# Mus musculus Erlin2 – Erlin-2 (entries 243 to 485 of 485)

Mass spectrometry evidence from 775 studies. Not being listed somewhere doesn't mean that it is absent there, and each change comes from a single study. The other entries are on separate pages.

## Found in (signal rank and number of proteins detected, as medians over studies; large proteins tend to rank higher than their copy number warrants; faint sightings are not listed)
B cells [no. 1800 of 6000 (3 studies, 1300 to 2300)]
right atrium [no. 1800 of 5500 (2 studies, 1700 to 1900)]
cochlea [no. 920 of 1500 (1 study)]
quadriceps muscle [no. 1600 of 4700 (2 studies, 1100 to 2200)]
C2C12 myotubes [no. 1500 of 3800 (3 studies, 950 to 1600)]
saliva [no. 1300 of 2700 (1 study)]
lymph node T cells [no. 2000 of 7000 (1 study)]
superior mesenteric artery [no. 1200 of 2400 (1 study)]
medial forebrain bundle [no. 940 of 1500 (1 study)]
monocytic MDSCs [no. 1100 of 1900 (1 study)]
left atrium [no. 1800 of 5300 (2 studies, 1700 to 1800)]
CD4+ T cells [no. 2100 of 7100 (5 studies, 1700 to 3500)]
marginal zone B cells [no. 1700 of 4900 (1 study)]
splenic marginal zone B cells [no. 1700 of 4900 (1 study)]
8-cell embryo [no. 1500 of 3900 (2 studies, 1200 to 1900)]
lung tumor-derived cells [no. 1100 of 1800 (1 study)]
right ventricle [no. 1800 of 4900 (3 studies, 1700 to 1900)]
Hepa 1-6 cells [no. 2000 of 6100 (2 studies, 1800 to 2100)]
left ventricle [no. 1800 of 4900 (4 studies, 1600 to 2000)]
dentate gyrus [no. 1600 of 3800 (2 studies, 1300 to 1800)]
NSC-34 cells [no. 2000 of 6300 (1 study)]
natural killer cells [no. 1700 of 4600 (2 studies, 1400 to 2100)]
gastruloids [no. 1800 of 5000 (1 study)]
Th2 cells [no. 2200 of 7200 (2 studies, 1500 to 2900)]
granulosa cells [no. 1500 of 3200 (1 study)]
heart [no. 1700 of 4200 (25 studies, middle half 1300 to 2000)]
lineage-negative bone marrow cells [no. 1700 of 4000 (1 study)]
NCU10K cells [no. 1600 of 3600 (1 study)]
oocytes and preimplantation embryos [no. 1400 of 2600 (1 study)]
spinal cord [no. 1500 of 3400 (4 studies, 1200 to 2000)]
J774A.1 cells [no. 2100 of 5900 (1 study)]
Hoxb8-FL cells [no. 1400 of 2600 (1 study)]
skeletal muscle [no. 1600 of 3700 (12 studies, middle half 1400 to 1800)]
synovial fluid cells [no. 1500 of 3100 (1 study)]
nucleus accumbens [no. 1200 of 1900 (3 studies, 930 to 3000)]
CLU177 cells [no. 1800 of 4100 (1 study)]
N9 microglia [no. 2200 of 6300 (1 study)]
AML12 cells [no. 1800 of 4100 (3 studies, 1100 to 2000)]
bone marrow-derived macrophages (Mus musculus with Mycobacterium avium) [no. 1300 of 2100 (1 study)]
lung adenocarcinoma cells [no. 2100 of 5500 (1 study)]
lens fiber cells [no. 1400 of 2300 (1 study)]
Th17 cells [no. 2300 of 6000 (1 study)]
Pfa1 cells [no. 1900 of 4100 (1 study)]
aortic root [no. 1500 of 2400 (1 study)]
mast cells [no. 2400 of 6600 (1 study)]
tail tendon [no. 1400 of 2300 (1 study)]
kidney abscess (Mus musculus with Staphylococcus aureus) [no. 1400 of 2100 (1 study)]
Pfa1 embryonic fibroblasts [no. 1600 of 2800 (1 study)]
bone marrow monocytes [no. 2000 of 4100 (1 study)]
morula [no. 2000 of 4300 (2 studies, 1600 to 2400)]
motor cortex [no. 1400 of 2100 (1 study)]
primary hepatocytes [no. 2200 of 4900 (2 studies, 1400 to 2900)]
BMA3.1A7 cells [no. 2300 of 5500 (1 study)]
1-cell embryo [no. 1600 of 2500 (1 study)]
neuroblastoma tumor [no. 2900 of 8200 (2 studies, 2400 to 3400)]
Ba/F3 cells [no. 2300 of 5300 (2 studies, 2200 to 2500)]
colon (Mus musculus with Citrobacter rodentium) [no. 2200 of 4700 (1 study)]
immortalized bone marrow-derived macrophages [no. 2000 of 3900 (4 studies, 2000 to 2300)]
blood basophils [no. 2000 of 3700 (1 study)]
soleus muscle [no. 2300 of 4900 (4 studies, 1900 to 3000)]
tibialis anterior muscle [no. 1800 of 3000 (1 study)]
CD8+ T cells [no. 2800 of 6700 (11 studies, middle half 2500 to 3000)]
AML cells [no. 2600 of 5600 (1 study)]
blastocyst [no. 2300 of 4400 (3 studies, 1500 to 2400)]
cytotoxic T cells [no. 2900 of 6600 (5 studies, 2500 to 3300)]
activated splenocytes [no. 2600 of 5000 (1 study)]
bone marrow inflammatory monocytes [no. 3000 of 6700 (1 study)]
calvaria [no. 2500 of 4600 (1 study)]
pancreas [no. 3300 of 7400 (2 studies, 3000 to 3600)]
bone marrow pro/pre-B cells [no. 2500 of 4200 (1 study)]
T cells [no. 3200 of 6800 (2 studies, 2700 to 3700)]
midbrain [no. 2800 of 5100 (1 study)]
mammary xenograft tumor (Homo sapiens with Mus musculus) [no. 3900 of 8100 (1 study)]
blood myeloid cells [no. 3400 of 6000 (1 study)]
activated CD4+ T cells [no. 3200 of 4800 (1 study)]
forearm bone [no. 3800 of 6400 (1 study)]
femur [no. 3800 of 6200 (1 study)]
pelvis [no. 3900 of 6100 (1 study)]

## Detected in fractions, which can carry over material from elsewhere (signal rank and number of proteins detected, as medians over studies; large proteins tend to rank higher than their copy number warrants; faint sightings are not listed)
brain, pericentric heterochromatin [no. 79 of 2800 (1 study)]
intestine, integral membranes [no. 100 of 1900 (1 study)]
neocortex, polysomes [no. 110 of 2000 (1 study)]
brain, nucleus [no. 160 of 3100 (1 study)]
spleen, integral membranes [no. 140 of 2200 (1 study)]
placenta, extracellular vesicles [no. 120 of 1200 (1 study)]
kidney, integral membranes [no. 150 of 1700 (1 study)]
brain microvessels, microvascular fragments [no. 340 of 9100 (1 study)]
urinary bladder, integral membranes [no. 170 of 1800 (1 study)]
adipocytes, extracellular vesicles [no. 170 of 1800 (1 study)]
neocortex, 80S ribosomes [no. 200 of 2200 (1 study)]
lung, integral membranes [no. 200 of 2200 (1 study)]
lung, extracellular vesicles [no. 220 of 2600 (1 study)]
forebrain excitatory neurons, nucleus [no. 230 of 2100 (1 study)]
kidney, extracted fraction [no. 250 of 2300 (1 study)]
testis, 80S ribosomes [no. 210 of 1400 (1 study)]
splenic dendritic cells, intracellular compartment [no. 230 of 1500 (1 study)]
C2C12 cells, nucleus [no. 490 of 5800 (1 study)]
brain, extracellular vesicles [no. 260 of 1700 (4 studies, 130 to 820)]
macrophages, ribosomes [no. 250 of 1400 (1 study)]
embryonic stem cells, nucleus [no. 560 of 6700 (1 study)]
pachytene/diplotene/diakinesis spermatocytes, chromatin [no. 310 of 2000 (1 study)]
prostate dorsolateral lobe, extracellular matrix [no. 250 of 1200 (1 study)]
cortical neuron soma, soma [no. 550 of 5800 (1 study)]
skeletal muscle, insoluble fraction [no. 330 of 1800 (1 study)]
pancreas, soluble fraction [no. 500 of 4000 (1 study)]
forebrain, integral membranes [no. 350 of 1900 (1 study)]
retina, membranes [no. 420 of 2600 (2 studies, 240 to 590)]
bone marrow-derived macrophages, phagosomes [no. 380 of 2100 (1 study)]
GT1-7 cells, mitochondria [no. 490 of 3400 (1 study)]
heart, decellularized extracellular matrix [no. 430 of 2600 (1 study)]
retina outer nuclear layer, outer nuclear layer [no. 480 of 3200 (1 study)]
striatum, synaptosomes [no. 770 of 7800 (1 study)]
intestinal organoids, mitochondria [no. 460 of 2700 (1 study)]
kidney tubular epithelial cells, mitochondria [no. 340 of 1400 (1 study)]
bone marrow-derived dendritic cells, phagosomes [no. 430 of 2300 (1 study)]
GT1-7 cells, light organelle pellet [no. 550 of 3500 (1 study)]
hippocampus, autophagic vesicles [no. 420 of 1800 (1 study)]
spinal cord, insoluble fraction [no. 610 of 3800 (1 study)]
brain endothelial cells, extracellular vesicles [no. 700 of 4900 (1 study)]
splenic dendritic cells, plasma membrane [no. 380 of 1400 (1 study)]
cerebral cortex, synaptic fraction [no. 430 of 1700 (1 study)]
brown adipose tissue, mitochondria [no. 720 of 4300 (1 study)]
bone marrow, membranes [no. 1000 of 8500 (1 study)]
inferior colliculus, synaptosome-enriched P2 fraction [no. 760 of 4700 (1 study)]
retina photoreceptor segments, photoreceptor segments [no. 610 of 3000 (1 study)]
small intestinal epithelial cells, membranes [no. 900 of 6400 (1 study)]
frontal cortex, synaptosomes [no. 650 of 3000 (1 study)]
brain, synaptic vesicles [no. 660 of 3100 (1 study)]
brown adipocytes, mitochondria [no. 690 of 3200 (1 study)]
embryonic fibroblasts, membranes [no. 750 of 3700 (1 study)]
liver, post-nuclear supernatant [no. 770 of 3800 (1 study)]
hippocampus, synaptosomes [no. 880 of 4800 (5 studies, 570 to 1400)]
lung, insoluble fraction [no. 560 of 2000 (1 study)]
cerebral cortex, synaptoneurosomes [no. 1200 of 8600 (1 study)]
heart, membranes [no. 920 of 4900 (1 study)]
cortical neurons, membranes [no. 620 of 2100 (1 study)]
cerebral cortex, synaptosomes [no. 1100 of 6400 (2 studies, 580 to 1700)]
pluripotent stem cells, chromatin [no. 1000 of 5600 (1 study)]
E0771 LM2 cells, plasma membrane [no. 810 of 3300 (1 study)]
brain, membranes [no. 900 of 3900 (3 studies, 750 to 1100)]
heart left ventricle, soluble fraction [no. 910 of 3800 (1 study)]
gonadal white adipocytes, culture medium [no. 1200 of 6900 (1 study)]
brain, synaptoneurosomes [no. 990 of 4300 (1 study)]
stem cells, chromatin [no. 1100 of 4600 (1 study)]
primary myoblasts, cytoplasm [no. 1000 of 3800 (1 study)]
mesothelial cells, membranes [no. 1300 of 6000 (1 study)]
brain and spinal cord, myelin [no. 1100 of 4400 (1 study)]
cortical neuron neurites, neurites [no. 1200 of 4500 (1 study)]
liver, cytoplasm [no. 1400 of 6600 (1 study)]
kidney, nuclear extract [no. 1800 of 7200 (1 study)]
lung, nuclear extract [no. 2000 of 7400 (1 study)]
cerebral cortex, cytosol [no. 2400 of 8200 (1 study)]

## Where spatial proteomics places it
endoplasmic reticulum [cortical neurons, primary neurons]
endoplasmic reticulum and golgi apparatus [E14TG2a cells]
nucleus (UniProt gives endoplasmic reticulum) [RAW264.7 cells]

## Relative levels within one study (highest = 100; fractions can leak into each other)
podocytes 100, glomerular endothelial cells 50, mesangial cells 36
kidney 100, brain 61, liver 37
kidney 100, lung 50, spleen 9, thymus 3
brain pericentric heterochromatin 100, brain nucleus 22, liver pericentric heterochromatin 1, liver nucleus 1
kidney 100, brain 49, liver 37
kidney 100, small intestine 91, spleen 86, stomach 83, down to heart 34
fractions of neural stem cells: whole 100, nucleus 97, cytosol 22
cerebellum 100, septum 75, striatum 75, tectum 74, down to frontal cortex 43
fractions of 4T1 cells: motile vesicles 100, blebbisomes 38, 2800 g pellet 35, large extracellular vesicles 15, down to small extracellular vesicles 1

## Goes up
quizartinib (24 h) vs untreated — mouse Ba/F3 cells expressing FLT3-ITD with the insertion in the juxtamembrane domain — 1.5-fold (n=4)
Compound 27 Elovl1 inhibitor (5 days) vs vehicle — cytoplasmic fraction of bone marrow cells from INR leukemic mice co-cultured with bone marrow endothelial cells — 1.8-fold (n=3)
CD3/CD28 activation for 24 h vs non-stimulated, empty vector — primary CD4+ T cells from mice transduced with an empty vector — 1.5-fold (n=4)
CD3/CD28 activation for 48 h vs non-stimulated, empty vector — primary CD4+ T cells from mice transduced with an empty vector — 1.6-fold (n=4)
neonatal vs normal-hearing adult — cochleae of male BALB/c mice vs cochleae of adult male BALB/c mice — quantified only in Neonate (n=3)
CYLD-deficient vs wild-type, day 3 of reprogramming — mouse embryonic fibroblasts and early iPSC colonies during reprogramming with Yamanaka factors — 1.8-fold (n=3)
CYLD-deficient vs wild-type, day 4 of reprogramming — mouse embryonic fibroblasts and early iPSC colonies during reprogramming with Yamanaka factors — 1.6-fold (n=3)
Elp3 knockout vs control, both with 50 nM rapamycin — mouse EPP2 pancreatic cancer cells with doxycycline-induced Cas9 — 1.5-fold (n=5)
50 nM rapamycin (40 h) vs DMSO in Ctu1 knockout cells — mouse EPP2 pancreatic cancer cells with doxycycline-induced Cas9 — 1.6-fold (n=5)
50 nM rapamycin (40 h) vs DMSO in Elp3 knockout cells — mouse EPP2 pancreatic cancer cells with doxycycline-induced Cas9 — 1.5-fold (n=5)
120 h vs 0 h — mouse embryonic stem cell-derived gastruloids — 1.6-fold (n=3)
96 h vs 0 h — mouse embryonic stem cell-derived gastruloids — 1.5-fold (n=3)
hypoxia (10% O2) 48 h vs normoxia — mouse HL-1 cardiomyocyte cells — 1.8-fold (n=3)
differentiated enterocyte-like state (Wnt inhibition with IWP-2) vs crypt-like state (Wnt stimulation with CHIR99021) — mini-gut organoids grown from mouse Lgr5+ intestinal stem cells in Matrigel — 1.7-fold (n=3)
differentiated (Wnt inhibition, IWP-2) vs crypt-like (Wnt stimulation, CHIR99021) — mini-gut organoids grown in Matrigel from mouse Lgr5+ intestinal stem cells — 1.7-fold (n=3)
hepatocyte Tsc1 knockout with RagA GTP vs wild type — livers of adult female mice after 24 h fasting — 1.5-fold (n=4)
hepatocyte-specific Atg7 knockout vs control — cytoplasmic fraction of livers from 3-month-old C57BL/6 mice — 2.2-fold
hepatocyte Atg7 knockout with p62 S351A vs control — cytoplasmic fraction of livers from 3-month-old C57BL/6 mice — 2.1-fold
day 21 vs day 7 of osteogenic differentiation — matrix vesicles isolated from extracellular matrix of MC3T3-E1 mouse osteoblast cultures — 1.4-fold (n=3)
tirapazamine-resistant subline (kept in 5 µM tirapazamine) vs parental line — mouse MH22a hepatoma cells — 1.3-fold (n=3)
4F mini-oocytes (day 21) vs in vivo fully grown oocytes — oocyte-like cells (mini-oocytes) induced in culture from mouse embryonic stem cells vs fully grown oocytes collected from ovaries of mice — 3.1-fold (n=3)
8F mini-oocytes (day 21) vs in vivo fully grown oocytes — oocyte-like cells (mini-oocytes) induced in culture from mouse embryonic stem cells vs fully grown oocytes collected from ovaries of mice — 2.8-fold (n=3)
postnatal day 5 vs day 2 — oocytes isolated from mouse ovaries — 1.8-fold (n=6)
cerulein-induced acute pancreatitis vs sham — pancreas of mice — 1.5-fold (n=6)
smooth muscle-specific LRP1 knockout vs wild type — superior mesenteric artery of 14-week-old mice — 1.5-fold (n=4)
hypoxia vs normoxia, wild type — murine T cells — 1.7-fold (n=4)

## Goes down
anti-IgM + anti-CD40 (40 h) vs naive — B cells purified from lymph nodes of adult C57BL/6 mice — 1.7-fold (n=3)
anti-IgM + anti-CD40 + IL-4 (40 h) vs naive — B cells purified from lymph nodes of adult C57BL/6 mice — 1.6-fold (n=3)
anti-IgM + IL-4 (40 h) vs naive — B cells purified from lymph nodes of adult C57BL/6 mice — 1.5-fold (n=3)
insulin glargine vs vehicle, in Atm knockout — cerebellum of adult mice — 1.5-fold (n=3)
48 h of epiblast-like cell induction vs untreated — mouse embryonic stem cells (E14TG2a) differentiated towards epiblast-like cells — 1.9-fold (n=4)
72 h of epiblast-like cell induction vs untreated — mouse embryonic stem cells (E14TG2a) differentiated towards epiblast-like cells — 2-fold (n=4)
serum/LIF steady state vs 2iL ground state — mouse E14Tg2a embryonic stem cells — 1.8-fold (n=3)
epiblast-like stem cells (72 h) vs 2iL ground state — mouse E14Tg2a embryonic stem cells — 1.5-fold (n=3)
2iL to serum/LIF for 3 days vs 2iL — mouse E14Tg2a embryonic stem cells — 1.6-fold (n=3)
epiblast-like cells (48 h differentiation) vs naive embryonic stem cells, both wild type — epiblast-like cells differentiated for 48 h from mouse J1 embryonic stem cells vs naive mouse J1 embryonic stem cells cultured in 2i/LIF — 2.5-fold (n=3)
Rbm20 P635L knock-in vs wild type — NP-40 soluble fraction of left ventricles of 14-17 week old mice — 1.4-fold (n=6)
LPS (6 h) vs untreated, in MARCKS knockout cells — immortalized mouse macrophages with CRISPR MARCKS knockout — 1.7-fold (n=3)
ethanol vs untreated, in Bbs4 knockout cells — mouse kidney medullary (KM) cells — 1.6-fold (n=3)
valinomycin vs vehicle — mouse NIH-3T3 fibroblasts — quantified only in DMSO control (n=3)
postnatal day 15 vs day 10 — oocytes isolated from mouse ovaries — 1.6-fold (n=6)
corneal abrasion (18 h) vs basal, in Pax6+/+ mice — tears of adult female mice — 1.6-fold (n=5)

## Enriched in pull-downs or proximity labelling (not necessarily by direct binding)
Twinkle-K320E-APEX2 vs empty vector — APEX2 proximity-labelling streptavidin pull-downs from mouse C2C12 myoblasts — 2.7-fold (n=3)
doxycycline-induced V2 complementation vs no doxycycline — BiCAP GFP-trap pull-downs of FAM134B1-Venus fragment complexes from C2C12 myotubes — 3.2-fold (n=4)
FAM134B1/FAM134B2 complex pull-down vs uninduced control — BiCAP GFP-trap pull-downs of FAM134B1-Venus fragment complexes from C2C12 myotubes — 4.2-fold (n=4)
HDAC1-FLAG pull-down vs control pull-down — anti-FLAG pull-downs from mouse embryonic fibroblasts — 2.3-fold (n=4)
EU-labelled vs no-EU control, 0 h of NANOG degradation — EU-RNA click-chemistry pull-downs from mouse embryonic stem cells — 2.7-fold (n=3)
EU-labelled vs no-EU control, 6 h of NANOG degradation — EU-RNA click-chemistry pull-downs from mouse embryonic stem cells — 3.5-fold (n=3)
photocatalyst CAT-S labeling vs no-catalyst control — streptavidin pull-downs of mitochondrial proximity-labeled proteins from dissociated kidney cells of healthy C57BL/6 mice — 3.1-fold (n=3)
biotin added vs no biotin, after yeast cell uptake — streptavidin pull-downs from mouse MuTuDC dendritic cells expressing TurboID-IRAP — 3.2-fold (n=4)
wild-type Cplx4 peptide pull-down vs SNARE-binding-deficient mutant Cplx4 peptide pull-down — Cplx4 peptide affinity purifications from detergent extracts of adult mouse retina — 3-fold (n=6, technical repeats)
anti-DDX41 pull-down from wild-type vs IgG control pull-down — anti-DDX41 or IgG immunoprecipitates from mouse retina — 2.4-fold (n=4)
B2 SINE 5' fragment RNA pull-down vs biotin-only pull-down — sciatic nerve axoplasm of mice, pulled down with biotinylated RNA — 2.8-fold (n=3)
B2 SINE 3' fragment RNA pull-down vs biotin-only pull-down — sciatic nerve axoplasm of mice, pulled down with biotinylated RNA — 2.6-fold (n=3)

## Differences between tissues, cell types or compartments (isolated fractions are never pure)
MoVes vs small EVs — extracellular vesicles from mouse 4T1 breast cancer cells — 82-fold higher (n=3)
MoVes vs large EVs — extracellular vesicles from mouse 4T1 breast cancer cells — 5.6-fold higher (n=3)
brain capillary fraction vs whole brain lysate — Mus musculus — 2-fold higher (n=4)
isolated brain endothelial cells vs full brain tissue — Mus musculus — 4.1-fold higher (n=4)
cerebellum vs hippocampus, males — Mus musculus synaptic membranes — 1.6-fold higher (n=4)
cerebellum vs frontal cortex — Mus musculus — 2.3-fold higher (n=8)
dentate gyrus granule cells vs CA pyramidal cells — Mus musculus — 1.5-fold higher (n=2)
dorsal spinal cord vs dorsal root ganglia — Mus musculus — 1.7-fold lower (n=6)
RFP-positive vs reporter-negative cells — FACS-sorted cells from mouse embryonic stem cell-derived gastruloids — 1.6-fold higher (n=3)
crypt region (Paneth cell-enriched) vs smooth muscle — laser-capture microdissected regions of mouse small intestine — 1.6-fold higher (n=3)
kidney vs brain — Mus musculus — 1.6-fold higher (n=2)
kidney vs brain — Mus musculus — 2-fold higher (n=2)
kidney vs liver, ZT4 — Mus musculus nuclear extract — 2.3-fold higher (n=3)
kidney vs liver, ZT7 — Mus musculus nuclear extract — 2.4-fold higher (n=3)
kidney vs liver, ZT10 — Mus musculus nuclear extract — 3-fold higher (n=3)
abscess vs cortex, 4 days post infection — Mus musculus — 2.7-fold lower (n=3)
liver vs brain — Mus musculus — 1.6-fold lower (n=2)
liver vs brain — Mus musculus — 1.3-fold lower (n=2)
lung vs kidney — Mus musculus — 2.3-fold lower (n=3)
lung vs liver — Mus musculus membranes — 1.9-fold higher (n=3)
lung vs liver, ZT7 — Mus musculus nuclear extract — 2.3-fold higher (n=3)
nucleus vs cytosol — mouse neural stem cells — 3.9-fold higher (n=4)
pDC vs cDC1 — Mus musculus — 1.5-fold lower (n=4)
podocytes vs endothelial cells — Mus musculus — 2-fold higher (n=5)
epithelial cell-enriched fraction vs whole jejunum tissue — Mus musculus — 1.8-fold higher (n=9)
thymus vs spleen — Mus musculus — 3.3-fold lower (n=3)